Transmembrane protein 65 (Tmem65) in Mus musculus

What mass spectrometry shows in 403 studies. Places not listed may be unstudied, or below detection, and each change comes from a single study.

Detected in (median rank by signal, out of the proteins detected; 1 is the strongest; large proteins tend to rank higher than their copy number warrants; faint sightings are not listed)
  splenic red pulp macrophages  rank 560 of 6400 (1 study)
  primary neurons  rank 730 of 9200 (1 study)
  frontal cortex  rank 570 of 4200 (3 studies, 490 to 960)
  pancreatic islets  rank 680 of 5500 (7 studies, 300 to 2100)
  right ventricle  rank 680 of 4800 (4 studies, 300 to 1900)
  hypothalamus  rank 820 of 6000 (7 studies, 260 to 1500)
  left ventricle  rank 740 of 4700 (6 studies, 340 to 1800)
  glomeruli  rank 1200 of 9700 (1 study)
  heart infarct border zone  rank 740 of 2900 (1 study)
  ventral tegmental area  rank 810 of 3200 (1 study)
  brown adipose tissue  rank 950 of 4500 (10 studies, middle half 900 to 1200)
  gastrocnemius muscle  rank 870 of 3800 (4 studies, 480 to 2100)
  orthotopic ovarian tumor  rank 440 of 930 (1 study)
  mixed forebrain culture  rank 840 of 3300 (1 study)
  olfactory bulb  rank 1000 of 4800 (2 studies, 960 to 1100)
  astrocytes  rank 1200 of 6800 (2 studies, 960 to 1500)
  skeletal muscle fibers  rank 520 of 1200 (2 studies, 360 to 680)
  corpus callosum  rank 1100 of 5100 (2 studies, 700 to 1400)
  adipose tissue  rank 1200 of 6500 (1 study)
  striatum  rank 1100 of 5700 (7 studies, 950 to 2300)
  brainstem  rank 1100 of 5000 (2 studies, 710 to 1500)
  cardiomyocytes  rank 1000 of 3900 (2 studies, 610 to 1400)
  heart  rank 960 of 3400 (35 studies, middle half 690 to 1200)
  heart left ventricle  rank 830 of 2500 (8 studies, middle half 630 to 1700)
  thoracic aorta  rank 1500 of 7900 (1 study)
  dorsal root ganglion  rank 1500 of 7900 (3 studies, 1300 to 1900)
  cerebellum  rank 1100 of 4500 (10 studies, middle half 780 to 1600)
  neural retina  rank 1300 of 6200 (2 studies, 1300 to 1400)
  soleus muscle  rank 1100 of 4200 (7 studies, 660 to 1300)
  cortex  rank 990 of 3400 (4 studies, 300 to 1300)
  cerebral cortex  rank 1200 of 4800 (14 studies, middle half 840 to 1500)
  cortical neurons  rank 1400 of 5800 (6 studies, 1100 to 3700)
  hippocampus  rank 1200 of 4300 (40 studies, middle half 960 to 1600)
  circle of Willis  rank 1200 of 4000 (1 study)
  brain  rank 1400 of 5200 (40 studies, middle half 840 to 1600)
  hippocampal neurons  rank 1600 of 7300 (2 studies)
  ear dermis  rank 850 of 2000 (1 study)
  hepatoma cells  rank 1800 of 8600 (1 study)
  thalamus  rank 1800 of 8800 (1 study)
  nucleus accumbens  rank 1200 of 3600 (2 studies, 880 to 1500)
  prefrontal cortex  rank 1500 of 5600 (4 studies, 960 to 2300)
  triceps brachii muscle  rank 880 of 2000 (1 study)
  kidney glomerulus  rank 1900 of 8800 (1 study)
  left atrium  rank 1500 of 5300 (2 studies, 630 to 2300)
  diaphragm  rank 1600 of 6100 (1 study)
  spinal cord  rank 1200 of 3300 (3 studies, 910 to 1600)
  skeletal muscle  rank 1300 of 3600 (13 studies, middle half 920 to 1700)
  aortic root  rank 1000 of 2400 (1 study)
  cortical cultures (Mus musculus with Human alphaherpesvirus 1)  rank 1400 of 4100 (1 study)
  cortical cultures  rank 1400 of 4200 (1 study)
  retina  rank 1300 of 3800 (12 studies, middle half 1200 to 1700)
  right atrium  rank 1600 of 5500 (2 studies, 550 to 2700)
  forebrain excitatory neurons  rank 1500 of 4700 (1 study)
  paw skin  rank 1900 of 6900 (2 studies, 1800 to 1900)
  MIN6 cells  rank 1700 of 5600 (2 studies, 1500 to 1900)
  superior mesenteric artery  rank 1100 of 2400 (1 study)
  subcutaneous adipose tissue  rank 2100 of 8700 (1 study)
  kidney tubules  rank 1800 of 6100 (2 studies, 1600 to 1900)
  ovary  rank 2000 of 7900 (1 study)
  back skin dermis  rank 990 of 1900 (1 study)
  brain endothelial cells  rank 1600 of 4900 (4 studies, 750 to 2300)
  tibialis anterior muscle  rank 1100 of 2000 (3 studies, 910 to 1200)
  glomerulus  rank 1700 of 5100 (2 studies, 1500 to 2000)
  bone marrow  rank 2200 of 7600 (2 studies, 2100 to 2300)
  muscle  rank 1500 of 3500 (1 study)
  small intestine epithelium  rank 1800 of 4900 (1 study)
  sciatic nerve  rank 2100 of 6700 (4 studies, 1900 to 2200)
  cortico-hippocampal neurons  rank 1600 of 3800 (1 study)
  hippocampal slice culture  rank 1100 of 1800 (1 study)
  gonadal white adipocytes  rank 2300 of 7600 (1 study)
  visceral adipose tissue  rank 2500 of 8700 (1 study)
  dentate gyrus  rank 1800 of 4700 (1 study)
  primary myoblasts  rank 2100 of 6000 (1 study)
  kidney  rank 2000 of 5800 (18 studies, middle half 1800 to 2600)
  medial prefrontal cortex  rank 1300 of 2400 (1 study)
  aorta  rank 1800 of 4400 (3 studies, 1500 to 2500)
  lung  rank 2300 of 6500 (12 studies, middle half 1800 to 3200)
  C2C12 myotubes  rank 1800 of 3800 (3 studies, 1100 to 1900)
  muscle stem cells  rank 2200 of 5900 (2 studies, 2100 to 2400)
  gonadal adipose tissue  rank 2300 of 6400 (1 study)
  tendon  rank 1800 of 3600 (1 study)
  cardiac outflow tract  rank 2300 of 6200 (1 study)
  forebrain  rank 2600 of 7600 (1 study)
  hippocampal CA pyramidal cell layer  rank 1900 of 3800 (1 study)
  quadriceps muscle  rank 1900 of 4000 (3 studies, 1100 to 2100)
  spleen  rank 2800 of 8100 (7 studies, 1700 to 3600)
  microglia  rank 2500 of 6100 (8 studies, middle half 2100 to 3200)
  Hepa 1-6 cells  rank 2500 of 6100 (2 studies, 1600 to 3400)
  liver-recruited macrophages  rank 2200 of 4600 (1 study)
  podocytes  rank 1900 of 3500 (1 study)
  mesangial cells  rank 1900 of 3500 (1 study)
  fibroblasts  rank 3000 of 7900 (1 study)
  Purkinje cells  rank 1800 of 2600 (1 study)
  muscle-tendon junction  rank 2100 of 3400 (1 study)
  subcutaneous white adipose tissue  rank 2800 of 6100 (3 studies, 2100 to 3000)
  cultured microglia  rank 3000 of 7000 (1 study)
  cortical astrocytes  rank 3000 of 6500 (1 study)
  osteoclasts  rank 2200 of 3400 (1 study)
  C2C12 cells  rank 3000 of 6100 (2 studies, 2900 to 3100)
  large intestine  rank 3300 of 7300 (1 study)
  epididymal white adipose tissue  rank 3000 of 6200 (3 studies, 2700 to 3600)
  liver sinusoidal endothelial cells  rank 3100 of 6500 (1 study)
  neuroblastoma tumor  rank 3500 of 8200 (2 studies, 3200 to 3900)
  glomerular endothelial cells  rank 2500 of 4000 (1 study)
  colon  rank 3700 of 8800 (3 studies, 3300 to 4400)
  cultured hippocampal neurons  rank 2600 of 4400 (1 study)
  peritoneal macrophages  rank 3300 of 6800 (1 study)
  thymus  rank 3600 of 7900 (2 studies, 2600 to 4500)
  jejunum  rank 3600 of 7600 (2 studies, 1800 to 5500)
  Paneth cells (Mus musculus with Salmonella enterica)  rank 2900 of 4600 (1 study)
  NSC-34 cells  rank 3400 of 6300 (1 study)
  stomach  rank 3700 of 7700 (3 studies, 2800 to 4000)
  Paneth cells  rank 2900 of 4600 (1 study)
  intestinal epithelial cells  rank 3700 of 7300 (1 study)
  bone marrow-derived macrophages  rank 3400 of 6300 (4 studies, 2800 to 4300)
  forearm bone  rank 3600 of 6400 (1 study)
  BV-2 cells  rank 4100 of 8100 (1 study)
  pancreas  rank 3900 of 7400 (2 studies)
  small intestine  rank 3600 of 6000 (2 studies, 3200 to 4000)
  embryonic fibroblasts  rank 3800 of 6800 (12 studies, middle half 2800 to 4200)
  preosteoclasts  rank 3500 of 5600 (1 study)
  femur  rank 3700 of 6200 (1 study)
  colon epithelium (Mus musculus with Citrobacter rodentium)  rank 3800 of 6300 (1 study)
  proximal colon  rank 3700 of 5900 (1 study)
  Neuro-2a cells  rank 4100 of 7200 (2 studies, 3100 to 5100)
  N9 microglia  rank 4100 of 6300 (1 study)
  pancreatic cancer cells  rank 4400 of 7100 (1 study)
  ileum  rank 4100 of 6100 (1 study)
  NIH-3T3 cells  rank 4400 of 6800 (2 studies, 4200 to 4600)
  spinal cord macrophages  rank 5000 of 8400 (1 study)
  lung fibroblasts  rank 4600 of 7100 (1 study)
  colon epithelial cells  rank 4500 of 6800 (3 studies, 2800 to 4900)
  ML-1 cells  rank 4600 of 7000 (1 study)
  embryo head  rank 4700 of 7400 (1 study)
  liver  rank 5200 of 8800 (4 studies, 3700 to 5800)
  B16-F10 cells  rank 5000 of 7400 (1 study)
  testis  rank 5400 of 8600 (3 studies, 4000 to 6700)
  IMG microglial cells  rank 5500 of 8100 (1 study)

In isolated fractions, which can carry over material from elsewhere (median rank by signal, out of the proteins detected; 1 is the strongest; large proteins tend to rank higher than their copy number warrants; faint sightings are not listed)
  testis, extracellular vesicles  rank 110 of 500 (1 study)
  hippocampus, synaptosomes  rank 400 of 4800 (5 studies, 320 to 1100)
  striatum, synaptic mitochondria  rank 200 of 1000 (1 study)
  hippocampus, autophagic vesicles  rank 280 of 1800 (1 study)
  heart, mitochondria  rank 250 of 1300 (7 studies, 140 to 380)
  brain and spinal cord, myelin  rank 530 of 4400 (1 study)
  striatum, synaptosomes  rank 720 of 7800 (1 study)
  brown adipose tissue, mitochondria  rank 540 of 4300 (1 study)
  brain, mitochondria  rank 430 of 2500 (2 studies, 150 to 710)
  mesothelial cells, membranes  rank 710 of 6000 (1 study)
  retina, membranes  rank 480 of 2600 (2 studies, 300 to 660)
  hippocampus, P2 membrane fraction  rank 550 of 2900 (1 study)
  cerebral cortex, synaptosomes  rank 850 of 6400 (2 studies, 840 to 860)
  brain, synaptic vesicles  rank 620 of 3100 (1 study)
  striatum, synaptic membranes  rank 600 of 2700 (2 studies, 380 to 810)
  cerebral cortex, synaptoneurosomes  rank 950 of 5500 (2 studies, 650 to 1200)
  heart, membranes  rank 820 of 3800 (2 studies, 560 to 1100)
  synaptosomes  rank 770 of 3000 (1 study)
  brain, synaptoneurosomes  rank 940 of 4300 (1 study)
  brain microvessels, microvascular fragments  rank 1700 of 9100 (1 study)
  cortical neuron soma, soma  rank 1300 of 5800 (1 study)
  small intestinal epithelial cells, membranes  rank 1700 of 6400 (1 study)

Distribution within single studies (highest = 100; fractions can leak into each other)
  brain 100, kidney 41, liver 16
  kidney 100, lung 16, spleen 4
  brain 100, kidney 34, liver 20
  brain 100, heart 71, lung 19, skeletal muscle 17, down to liver 4
  dorsal spinal cord 100, dorsal root ganglion 47, sciatic nerve 28, paw skin 26
  fractions of 4T1 cells: blebbisomes 100, motile vesicles 93, 2800 g pellet 68, large extracellular vesicles 9, down to small extracellular vesicles 1

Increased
  voluntary wheel running vs sedentary, male mice at ZT4 — biceps femoris muscle of young mice — 2-fold (n=3)
  voluntary wheel running vs sedentary, male mice at ZT16 — biceps femoris muscle of young mice — 1.6-fold (n=3)
  voluntary wheel running vs sedentary, female mice at ZT4 — biceps femoris muscle of young mice — 3-fold (n=3)
  voluntary wheel running vs sedentary, female mice at ZT16 — biceps femoris muscle of young mice — 2.6-fold (n=3)
  LPS (24 h) vs untreated, wild type — bone marrow-derived macrophages from mice — 5.1-fold (n=3)
  4 weeks vs 1 week of age — brain of C57BL/6J mice — 2.7-fold (n=9)
  CD3/CD28 activation for 24 h vs non-stimulated, empty vector — primary CD4+ T cells from mice transduced with an empty vector — 2.6-fold (n=4)
  CD3/CD28 activation for 48 h vs non-stimulated, empty vector — primary CD4+ T cells from mice transduced with an empty vector — 2.3-fold (n=4)
  CD3/CD28 stimulation for 48 h vs not stimulated, Foxk1 knockout — CD8+ T cells from wild-type mice — 2.3-fold (n=4)
  day 3 vs day 0 of reprogramming, CYLD-deficient — mouse embryonic fibroblasts and early iPSC colonies during reprogramming with Yamanaka factors — 1.6-fold (n=3)
  COX10 knockout vs wild type — gastrocnemius muscle of adult male mice — 2.3-fold (n=3)
  high-fat diet-induced obesity vs chow-fed control — inguinal white adipose tissue of adult male C57BL/6J mice — 2.1-fold (n=5)
  4 weeks vs 1 week of age — kidney of C57BL/6J mice — 3.1-fold (n=10)
  CCl4 vs olive oil control — liver of male C57BL/6 mice — 1.5-fold (n=3)
  cycloheximide vs control — mouse NIH/3T3 fibroblasts — 1.9-fold (n=4)
  ERK inhibitor (24 h) vs DMSO — primary myoblasts isolated from mouse gastrocnemius muscle and expanded in culture — 2.5-fold (n=3)
  voluntary wheel running vs sedentary, female mice at ZT16 — quadriceps muscle of young mice — 1.9-fold (n=3)
  cold (5 °C) vs thermoneutral (30 °C), 3 weeks — subcutaneous white adipose tissue of male C57BL/6J mice — 1.7-fold (n=5)
  exercise training vs sedentary — triceps muscle of mice — 1.7-fold (n=5)

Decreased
  Emc3 knockout vs floxed control — brown adipose tissue of mice — 1.9-fold (n=3)
  Pex2 knockout vs control — cerebellum of 10-day-old mice — 1.5-fold (n=5)
  Hpb infection (day 14) vs naive, in control mice — duodenum of adult MCPT5WT x ST2f/f littermate control mice — 1.8-fold (n=4)
  Hpb infection (day 14) vs naive, in mast cell ST2 cKO mice — duodenum of adult MCPT5Cre x ST2f/f mast cell ST2 conditional knockout mice — 2.1-fold (n=4)
  muscle-specific Taz knockout vs wild type, both on high-fat control diet — gastrocnemius muscle of adult male mice — 2.8-fold (n=5)
  muscle-specific Taz knockout vs wild type, both on high-fat diet with fish oil — gastrocnemius muscle of adult male mice — 2.6-fold (n=4)
  Bud23 knockout (Mck-Cre) vs Cre-negative littermate control — hearts of 26-day-old Bud23 fl/fl mice — 2-fold (n=3)
  Ssbp1 knockout vs control — ultrapure mitochondria isolated from hearts of 17-week-old mice — 2.5-fold (n=5)
  heterozygous Chchd10 mutant knock-in vs wild type — heart tissue of mice — 2.4-fold (n=4)
  Barth syndrome model vs wild type, both given solvent — heart tissue of mice — 5.9-fold (n=3)
  AAV wild-type Rbm20 vs PBS, in wild-type mice — hearts of mice — 1.4-fold (n=4)
  Rbm20-R636Q homozygous (DCM) vs wild type, both given PBS — hearts of mice — 1.6-fold (n=4)
  Rbm20 P635L knock-in vs wild type — NP-40 soluble fraction of left ventricles of 14-17 week old mice — 1.6-fold (n=6)
  Rbm20 R636Q knock-in vs wild type — NP-40 soluble fraction of left ventricles of 14-17 week old mice — 1.7-fold (n=6)
  cardiomyocyte Rhot1/2 knockout vs control, at 4 weeks of age — left ventricular heart tissue of mice with cardiomyocyte-selective Rhot1/2 deletion or controls — 1.4-fold (n=6)
  LPS (24 h) vs untreated, in Kdm5b knockout cells — immortalized adult-derived mouse microglial (IMG) cells — 1.5-fold (n=3)
  bleomycin vs saline, in Vcan heterozygous mice — lung tissue of mice — 1.6-fold (n=3)
  APP NL-G-F knock-in vs wild type, 12 months old — CD11b-positive microglia isolated from cerebrum of mice — 1.6-fold (n=3)
  4F mini-oocytes (day 21) vs in vivo fully grown oocytes — oocyte-like cells (mini-oocytes) induced in culture from mouse embryonic stem cells vs fully grown oocytes collected from ovaries of mice — 2.1-fold (n=3)
  Pkp2 conditional knockout vs control — right ventricle of mice — 1.3-fold (n=5)
  homozygous R349P desmin knock-in vs wild type, type I fibers — laser-microdissected type I fibers of soleus and tibialis anterior muscle from mice — 2.4-fold (n=3)
  homozygous R349P desmin knock-in vs wild type, type IIa fibers — laser-microdissected type IIa fibers of soleus and tibialis anterior muscle from mice — 2.2-fold (n=3)
  smooth muscle-specific LRP1 knockout vs wild type — superior mesenteric artery of 14-week-old mice — 2.7-fold (n=4)

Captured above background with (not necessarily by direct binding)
  astrocyte TurboID endfoot pull-down vs tdTomato control pull-down, both LPS-injected — streptavidin pull-downs of biotinylated proteins from isolated cortical blood vessels of adult mice with astrocyte-specific AAV expression — quantified only in TurboID LPS (n=3)

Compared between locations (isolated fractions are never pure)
  MoVes vs small EVs — extracellular vesicles from mouse 4T1 breast cancer cells — 170-fold higher (n=3)
  MoVes vs large EVs — extracellular vesicles from mouse 4T1 breast cancer cells — 8.8-fold higher (n=3)
  brain capillary fraction vs whole brain lysate — Mus musculus — 1.8-fold lower (n=4)
  isolated brain endothelial cells vs full brain tissue — Mus musculus — 3.2-fold lower (n=4)
  dorsal spinal cord vs dorsal root ganglia — Mus musculus — 2.1-fold higher (n=6)
  kidney vs brain — Mus musculus — 2.5-fold lower (n=2)
  kidney vs brain — Mus musculus — 3-fold lower (n=2)
  liver vs brain — Mus musculus — 6.1-fold lower (n=2)
  liver vs brain — Mus musculus — 5-fold lower (n=2)
  lung vs kidney — Mus musculus — 6.8-fold lower (n=3)
  lung vs liver, ZT7 — Mus musculus nuclear extract — quantified only in Lung ZT7 (n=3)
  right atrium vs right ventricle — heart tissue of mice — 2.1-fold lower (n=3)
  type IIa vs type I fibers — myosin-heavy-chain-immunolabeled, laser-microdissected skeletal muscle fibers from soleus and tibialis anterior of wild-type mice — 1.6-fold higher (n=13)
  type IIx vs type I fibers — myosin-heavy-chain-immunolabeled, laser-microdissected skeletal muscle fibers from soleus and tibialis anterior of wild-type mice — 1.6-fold higher (n=13)
  type IIx vs type IIb fibers — myosin-heavy-chain-immunolabeled, laser-microdissected skeletal muscle fibers from soleus and tibialis anterior of wild-type mice — 2.6-fold higher (n=13)